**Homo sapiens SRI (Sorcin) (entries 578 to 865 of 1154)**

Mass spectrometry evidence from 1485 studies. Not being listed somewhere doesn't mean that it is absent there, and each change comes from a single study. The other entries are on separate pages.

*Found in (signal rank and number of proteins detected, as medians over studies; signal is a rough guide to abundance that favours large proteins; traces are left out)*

H1792 cells; #880 of 2900 (1 study)
iPSC-derived midbrain progenitor cells; #1300 of 6700 (1 study)
T-REx-293 cells; #1400 of 7100 (2 studies, 1300 to 1400)
iPS cells; #950 of 3400 (5 studies, 500 to 1200)
SK-N-SH cells (Homo sapiens with West Nile virus); #930 of 3200 (1 study)
prostate tumor orthograft (Homo sapiens with Mus musculus); #890 of 3000 (1 study)
A549-ACE2 cells (Homo sapiens with Severe acute respiratory syndrome-related coronavirus); #1200 of 5700 (1 study)
ARPE-19 cells; #1300 of 6600 (2 studies, 420 to 2300)
H1944 cells; #850 of 2700 (1 study)
conventional CD4+ T cells; #900 of 3000 (1 study)
MRC-5 cells (Homo sapiens with Simian adenovirus Y25 with Severe acute respiratory syndrome coronavirus 2); #1300 of 5900 (1 study)
lung tumor; #1100 of 4700 (5 studies, 310 to 2000)
786-O cells; #770 of 2200 (1 study)
hepatic stellate cells; #1300 of 6400 (1 study)
NT2-D1 cells; #1200 of 4800 (1 study)
SK-N-BE(2) cells (Homo sapiens with Human alphaherpesvirus 3); #1200 of 5600 (1 study)
Huh-7 Lunet cells; #870 of 2700 (1 study)
ML-2 cells; #1300 of 5800 (1 study)
astrocytes; #1100 of 4000 (3 studies, 410 to 1800)
monocytes; #900 of 2900 (4 studies, 580 to 1300)
THP-1 cells; #1100 of 4400 (19 studies, middle half 870 to 2200)
intestine; #830 of 2400 (2 studies, 590 to 1100)
SK-N-SH cells; #980 of 3300 (1 study)
NB4 cells; #1200 of 4900 (2 studies, 940 to 1400)
293T cells (Homo sapiens with Severe acute respiratory syndrome coronavirus 2); #1500 of 7600 (1 study)
OECM-1 cells; #1400 of 6700 (1 study)
bone marrow mesenchymal progenitor cells; #1000 of 3500 (1 study)
BT-20 cells; #1300 of 6000 (2 studies, 410 to 2300)
amniotic fluid cells; #730 of 1800 (3 studies, 460 to 1000)
pericytes; #1400 of 6500 (1 study)
Huh7 cells (Homo sapiens with SARS coronavirus); #1400 of 6500 (1 study)
cardiac organoids; #1300 of 5200 (2 studies, 1100 to 1400)
C1R cells; #830 of 2200 (1 study)
A2780 cells; #1400 of 6100 (4 studies, 920 to 1600)
HFFF-TERT fibroblasts; #1500 of 6900 (2 studies, 1300 to 1600)
kidney tubulointerstitium; #1400 of 6800 (1 study)
endometrial stromal cells; #630 of 1300 (1 study)
glomerulus; #750 of 1800 (5 studies, 540 to 920)
differentiated neural progenitor cells; #1400 of 5900 (1 study)
MUTZ-3 cells; #1100 of 4200 (1 study)
MKN45 cells; #870 of 2400 (1 study)
TEX cells; #1400 of 6800 (1 study)
T-ALL cells; #1200 of 4800 (2 studies, 1200 to 1300)
2102Ep cells; #1000 of 3200 (1 study)
UM-UC-3 cells; #1100 of 4100 (2 studies, 700 to 1600)
Huh1 cells; #1400 of 5900 (2 studies, 1200 to 1500)
Calu-3 cells (Homo sapiens with Severe acute respiratory syndrome coronavirus 2); #1500 of 7400 (4 studies, 1100 to 1800)
C-33 A cells; #660 of 1400 (1 study)
olfactory neuroepithelial cells; #970 of 2900 (1 study)
HFF-1 cells; #1200 of 4700 (4 studies, 200 to 1500)
prostate cancer cells; #1600 of 8400 (2 studies, 1200 to 2100)
granulosa cells; #1100 of 4000 (4 studies, 340 to 1700)
menstrual blood-derived mesenchymal stem cells; #640 of 1300 (1 study)
embryonic stem cells; #1500 of 7100 (6 studies, 660 to 2700)
anus; #910 of 2600 (1 study)
valve interstitial cells; #1600 of 7600 (1 study)
leukocytes; #530 of 880 (1 study)
HFFF-TERT fibroblasts (Homo sapiens with Vaccinia virus); #1500 of 6900 (2 studies, 1400 to 1700)
monocyte-derived macrophages; #1100 of 3900 (10 studies, middle half 700 to 1300)
DLD-1 cells; #1200 of 4200 (8 studies, middle half 1000 to 1400)
SK-MEL-147 cells; #1600 of 8000 (1 study)
SNU-423 cells; #1500 of 6600 (1 study)
Caco-2 cells; #1300 of 5200 (5 studies, 430 to 2300)
LS1034 cells; #1600 of 7900 (1 study)
lens; #570 of 980 (1 study)
cancer cell lines; #1500 of 6900 (2 studies, 1100 to 2000)
Caco-2 cells (Homo sapiens with Severe acute respiratory syndrome coronavirus 2); #1300 of 5100 (4 studies, 850 to 2100)
MM.1S cells; #1400 of 5600 (8 studies, middle half 1200 to 1700)
enteroids; #1500 of 6300 (1 study)
inner annulus fibrosus; #580 of 970 (1 study)
A549 cells (Homo sapiens with Severe acute respiratory syndrome coronavirus 2); #1200 of 4100 (4 studies, 870 to 1400)
NALM-6 cells; #1700 of 8100 (1 study)
HCT116 cells; #1300 of 4900 (33 studies, middle half 980 to 1500)
NP/inner annulus fibrosus; #590 of 990 (1 study)
upper respiratory tract swabs (Homo sapiens with Severe acute respiratory syndrome coronavirus 2); #650 of 1200 (1 study)
HK-2 cells (Homo sapiens with Severe acute respiratory syndrome coronavirus 2); #1200 of 4300 (1 study)
RPMI-8226 cells; #1300 of 4900 (3 studies, 910 to 1400)
neuroblastoma cells; #900 of 2300 (2 studies, 460 to 1300)
LNCaP-abl cells; #810 of 1900 (1 study)
HT-1080 cells; #1300 of 5000 (5 studies, 600 to 1900)
myotubes; #940 of 2500 (3 studies, 940 to 1500)
outer annulus fibrosus; #730 of 1500 (1 study)
myoblasts (Homo sapiens with Zika virus); #1100 of 3300 (1 study)
embryoid bodies; #1600 of 7200 (1 study)
lymphoblastoid cells; #1100 of 3600 (2 studies, 810 to 1500)
cultured cancer cells; #1700 of 8300 (1 study)
MDA-MB-231-LM2 cells; #1400 of 5600 (1 study)
liver spheroids; #1500 of 5900 (1 study)
skin dermal-epidermal junction; #580 of 920 (1 study)
22Rv1 cells; #1400 of 5100 (9 studies, middle half 980 to 2000)
HBEC3-KT cells; #1300 of 4600 (1 study)
mesangial cells; #1600 of 6800 (1 study)
cardiac fibroblasts; #1200 of 3900 (1 study)
sputum; #600 of 960 (3 studies, 310 to 740)
GP2d cells; #1500 of 6200 (1 study)
tubulointerstitium; #690 of 1300 (1 study)
B-ALL cells; #820 of 1800 (1 study)
skeletal muscle fibers; #930 of 2300 (2 studies, 730 to 1100)
Caki-1 cells; #1000 of 2800 (2 studies, 860 to 1200)
tumor pericytes; #1400 of 5600 (1 study)
tear fluid; #1100 of 3100 (4 studies, 780 to 1300)
temporal cortex; #1300 of 4800 (2 studies, 1200 to 1500)
low-density neutrophils; #1100 of 3200 (1 study)
microglia; #1700 of 7200 (1 study)
Tig120 fibroblasts; #1200 of 3500 (1 study)
breast lobules; #590 of 900 (1 study)
Huh7 cells (Homo sapiens with Severe acute respiratory syndrome coronavirus 2); #1500 of 5900 (2 studies, 1300 to 1700)
MKL-1 cells (Homo sapiens with Merkel cell polyomavirus); #1200 of 3900 (1 study)
AML blasts; #1500 of 5800 (2 studies, 880 to 2200)
tumor interstitial fluid; #950 of 2200 (1 study)
sonicate fluid; #870 of 1900 (2 studies, 540 to 1200)
H4 neuroglioma cells; #1200 of 3500 (1 study)
left atrial appendage; #940 of 2200 (1 study)
spleen; #1200 of 3200 (1 study)
myoblasts; #1000 of 2700 (2 studies, 1000 to 1100)
LNCaP cells; #1600 of 6000 (7 studies, 980 to 2100)
WM-266-4 cells; #1000 of 2500 (1 study)
seminal vesicle; #870 of 1800 (1 study)
AC16 cells; #1600 of 6500 (2 studies, 1000 to 2300)
intervertebral disc (Homo sapiens with Mycobacterium tuberculosis); #760 of 1400 (1 study)
pancreatic stellate cells; #1000 of 2600 (2 studies, 550 to 1500)
alveolar type 2 epithelial cells; #1000 of 2600 (1 study)
K029A cells; #1700 of 6600 (1 study)
urine; #980 of 2200 (5 studies, 750 to 1500)
stem cell-derived cerebral organoids; #1600 of 5600 (1 study)
meningioma; #960 of 2100 (1 study)
LM2 cells; #1800 of 7400 (1 study)
bile duct; #1100 of 2800 (2 studies, 390 to 1800)
A549 cells (Homo sapiens with Influenza B virus); #1500 of 5300 (1 study)
left ventricle myocardium; #880 of 1700 (2 studies, 350 to 1400)
MCF7 and T47D cells; #1800 of 7400 (1 study)
KBM-7 cells; #1800 of 7500 (1 study)
HCA2 fibroblasts; #940 of 2000 (1 study)
liver; #1500 of 4700 (17 studies, middle half 1200 to 1800)
placenta barrier model; #1800 of 7000 (1 study)
adipose-derived stem cells; #1200 of 3100 (1 study)
blastocyst; #1600 of 5800 (1 study)
breast cell lines; #1000 of 2300 (1 study)
CHLA-266 cells; #1100 of 2700 (1 study)
MKN cells; #1000 of 2200 (1 study)
THP-1 macrophages; #1500 of 4800 (9 studies, middle half 890 to 1600)
thoracic aorta; #1800 of 6800 (1 study)
iPSC-derived endothelial cells; #1800 of 6700 (1 study)
BLM cells; #1900 of 7700 (1 study)
SUM159PT cells; #1600 of 5600 (5 studies, 480 to 3300)
gingiva; #830 of 1400 (1 study)
SNU-387 cells; #1700 of 6300 (2 studies, 350 to 3100)
ChiPS4 cells; #1400 of 3900 (1 study)
UPMM3 cells; #1200 of 3200 (1 study)
Hep3B2.1-7 cells; #1800 of 6600 (1 study)
PSN1 cells; #2100 of 8900 (1 study)
sperm; #1300 of 3300 (6 studies, 700 to 1800)
SW620 cells; #1800 of 6500 (5 studies, 1100 to 3500)
HaCaT cells (Homo sapiens with Human alphaherpesvirus 1); #1700 of 5800 (1 study)
MRC-5 cells; #1300 of 3500 (3 studies, 670 to 1900)
MM6 cells; #1700 of 5900 (1 study)
LM3 cells; #1600 of 5300 (1 study)
MEG-01 cells; #1900 of 7300 (2 studies, 350 to 3500)
Huh7 cells (Homo sapiens with MERS coronavirus); #1900 of 6900 (1 study)
colon cancer cells; #1800 of 6100 (1 study)
Calu-3 cells; #2000 of 7400 (2 studies, 1400 to 2500)
adipocytes; #1400 of 3700 (2 studies, 830 to 1900)
Huh7 cells (Homo sapiens with Poliovirus); #960 of 1800 (1 study)
heart left ventricle; #1300 of 3100 (5 studies, 940 to 1700)
glioma stem cells; #1900 of 7000 (3 studies, 66 to 2500)
Mono-Mac-6 cells; #1800 of 6000 (1 study)
pleura; #1700 of 5500 (1 study)
HFFF-TERT fibroblasts (Homo sapiens with Human betaherpesvirus 5); #2000 of 7000 (2 studies, 1700 to 2200)
Huh7 cells (Homo sapiens with Zika virus); #1000 of 1800 (1 study)
SiHa cells (Homo sapiens with Human papillomavirus type 16); #1500 of 3900 (1 study)
astrocytes (Homo sapiens with Severe acute respiratory syndrome coronavirus 2); #1800 of 5600 (1 study)
NCI-H1650 cells; #1400 of 3300 (1 study)
WPMY-1 cells; #1300 of 3100 (1 study)
KM12 cells; #2000 of 6700 (1 study)
internal thoracic artery endothelial cells; #1300 of 3000 (1 study)
AC16 cells (Homo sapiens with Severe acute respiratory syndrome coronavirus 2); #1600 of 4400 (1 study)
THP-1 macrophages (Homo sapiens with Vaccinia virus); #2000 of 7200 (1 study)
right ventricle myocardium; #1200 of 2600 (1 study)
endothelial cells; #1600 of 4300 (1 study)
urothelial tumor cells; #1500 of 3700 (1 study)
cortical plate; #1200 of 2600 (1 study)
UPMM2 cells; #1300 of 3000 (1 study)
soleus muscle; #1900 of 5800 (1 study)
muscle-tendon tissue; #1400 of 3000 (1 study)
A549 cells (Homo sapiens with Human adenovirus C serotype 5); #1800 of 5600 (1 study)
monocytes (Homo sapiens with Zika virus); #1300 of 2800 (1 study)
hTERT-BJ-5ta fibroblasts; #1200 of 2300 (1 study)
surgical drain fluid; #1000 of 1700 (1 study)
SQ20B cells; #1400 of 3200 (1 study)
HFF-1 cells (Homo sapiens with Human betaherpesvirus 5); #1800 of 5100 (1 study)
diffuse intrinsic pontine glioma cells; #1300 of 2600 (1 study)
KM12C cells; #2100 of 6800 (1 study)
T47D cells; #1900 of 5600 (5 studies, 730 to 3400)
pancreatic β-like cell spheroids; #1300 of 2400 (1 study)
pancreatic ductal adenocarcinoma cells; #980 of 1400 (1 study)
iPSC-derived neurons; #2100 of 6600 (5 studies, 700 to 4400)
nasal secretions; #970 of 1400 (1 study)
SF188 cells; #1400 of 2800 (1 study)
NCI-H1568 cells; #2200 of 7200 (1 study)
stem cell-derived cardiomyocyte aggregates; #1700 of 4000 (1 study)
KM12SM cells; #2200 of 6700 (1 study)
feces (microbial community with Homo sapiens); #1100 of 1600 (1 study)
Hs 578T cells; #2000 of 5800 (1 study)
skeletal muscle; #1400 of 2600 (10 studies, middle half 1200 to 1500)
esophageal epithelium; #1300 of 2500 (1 study)
NCI-H929 cells; #2500 of 8500 (1 study)
acute myeloid leukemia cells; #1800 of 4300 (1 study)
decidua; #1200 of 1900 (1 study)
HFF-1 cells (Homo sapiens with Monkeypox virus); #1500 of 3000 (1 study)
stratum corneum; #1600 of 3500 (1 study)
JJN-3 cells; #2500 of 8400 (1 study)
A549 cells (Homo sapiens with Simian adenovirus Y25 with Severe acute respiratory syndrome coronavirus 2); #2200 of 6400 (1 study)
NLF cells; #1700 of 3600 (1 study)
MCF7-TR cells; #1600 of 3100 (1 study)
astrocytes (Homo sapiens with Human immunodeficiency virus 1 with Severe acute respiratory syndrome coronavirus 2); #2100 of 5600 (1 study)
SGBS preadipocytes; #1400 of 2600 (1 study)
dermal lymphatic endothelial cells; #1900 of 4600 (1 study)
midbrain organoids; #1400 of 2500 (1 study)
glioblastoma stem cells; #1700 of 3400 (1 study)
mammary xenograft tumor (Homo sapiens with Mus musculus); #2600 of 8100 (1 study)
WI-38 cells; #1500 of 2500 (1 study)
HFFF2 cells; #2400 of 6700 (1 study)
naive pluripotent stem cells; #1900 of 4300 (1 study)
UPMD2 cells; #1700 of 3200 (1 study)
cytotrophoblast progenitor cells; #1600 of 2900 (1 study)
HFE145 cells; #1500 of 2400 (1 study)
LNCaP AI cells; #2500 of 6700 (1 study)
WaGa cells (Homo sapiens with Merkel cell polyomavirus); #1900 of 4000 (1 study)
HFFF2 cells (Homo sapiens with Human betaherpesvirus 5); #2500 of 6800 (1 study)
CuFi-5 cells; #1900 of 3700 (1 study)
OCI-AML3 cells; #2000 of 4300 (3 studies, 910 to 2200)
A673 cells; #2400 of 5900 (2 studies, 2200 to 2600)
induced hepatocytes; #2400 of 5900 (1 study)
92-1 cells; #1700 of 2900 (1 study)
OMM2.3 cells; #1800 of 3300 (1 study)
SCC61 cells; #1900 of 3300 (1 study)
oral squamous cell carcinoma; #2200 of 4600 (1 study)
Ishikawa cells; #2100 of 3900 (1 study)
iPSC-derived microglia; #2300 of 4800 (4 studies, 1400 to 3200)
RMG-1 cells; #1700 of 2500 (1 study)
proximal tubular epithelial cells; #2700 of 6400 (1 study)
HSMM-C3 cells; #2200 of 4100 (1 study)
HMC3 cells; #3000 of 8100 (2 studies, 2800 to 3300)
hepatocytes; #2200 of 4100 (7 studies, 1600 to 3600)
urothelial tumoroids; #2100 of 3800 (1 study)
ERα-CALUX cells; #2400 of 4700 (1 study)
1BR3-hTERT cells; #3000 of 7400 (1 study)
PC-3 and PC-3M cells; #1800 of 2600 (1 study)
hepatocyte spheroids; #2000 of 3400 (2 studies, 1900 to 2100)
hematopoietic stem cells; #2100 of 3500 (1 study)
HCCLM3 cells; #2700 of 5800 (1 study)
SW480 and SW620 cells; #2200 of 3700 (1 study)
metastatic pancreatic ductal adenocarcinoma tumor; #3000 of 7000 (1 study)
HFF cells infected with parasites (Toxoplasma gondii with Homo sapiens); #2300 of 4000 (1 study)
KYSE-270 cells; #3300 of 8300 (1 study)
intermediate monocytes; #2400 of 4100 (1 study)
bone marrow stromal stem cells; #2400 of 3700 (1 study)
meibomian gland carcinoma cells; #2500 of 3800 (1 study)
SCaBER cells; #3000 of 5400 (1 study)
osteoblasts; #3400 of 7100 (1 study)
SU.86.86 cells; #3700 of 7900 (1 study)
Flp-In T-REx 293 cells; #3800 of 8300 (1 study)
iPSC-derived macrophages; #3100 of 5300 (3 studies, 1200 to 3100)
COR-L24 cells; #3900 of 8500 (1 study)
TIG-3 cells; #3800 of 6700 (1 study)
osteosarcoma cells; #4100 of 7100 (1 study)
cultured breast cell line; #4500 of 6900 (1 study)
municipal wastewater influent (microbial community with Homo sapiens); #5200 of 9000 (1 study)
D283 Med cells; #5700 of 9600 (1 study)
trophectoderm-like cells; #5500 of 8600 (1 study)

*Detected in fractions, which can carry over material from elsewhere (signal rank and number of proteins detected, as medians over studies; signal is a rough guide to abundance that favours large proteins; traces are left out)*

cerebrospinal fluid, extracellular vesicles; #28 of 470 (1 study)
K562 cells, extracellular vesicles; #64 of 1200 (1 study)
endothelial cell-pericyte junctions, cell-cell junctions; #56 of 630 (1 study)
white matter, extracellular vesicles; #140 of 3500 (1 study)
IMR-90 cells, soluble fraction; #220 of 7100 (1 study)
HUVEC, extracellular vesicles (Homo sapiens with Zika virus); #79 of 660 (1 study)
prefrontal cortex, small extracellular vesicles; #70 of 510 (1 study)
LoVo cells, extracellular vesicles; #170 of 2000 (1 study)
frontal cortex, aggregate-depleted supernatant; #160 of 1500 (1 study)
iPSC-derived astrocytes, extracellular vesicles (Homo sapiens with JC polyomavirus); #250 of 3600 (1 study)
iPSC-derived astrocytes, extracellular vesicles; #260 of 3600 (1 study)
stromal vascular fraction, extracellular vesicles; #90 of 390 (1 study)
engineered vascular tissue, soluble extract; #420 of 8100 (1 study)
MDA-MB-231 cells, cytosol; #320 of 4200 (1 study)
C91/PL cells, virions (Homo sapiens with Human T-lymphotropic virus 1); #220 of 2100 (1 study)
frontal cortex, high-speed pellet; #170 of 1100 (1 study)
vascular smooth muscle cells, extracellular vesicles; #320 of 3900 (1 study)
amniotic fluid, extracellular vesicles; #310 of 3400 (3 studies, 240 to 460)